== PS P-16:0_22:6 ==

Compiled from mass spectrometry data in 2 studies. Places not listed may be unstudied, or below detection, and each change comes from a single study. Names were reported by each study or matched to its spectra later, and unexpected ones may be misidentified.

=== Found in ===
liver (Mus musculus) [1 study]
liver tumor (Mus musculus) [1 study]

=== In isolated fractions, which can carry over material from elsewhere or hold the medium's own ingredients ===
heart, mitochondria (Mus musculus) [1 study]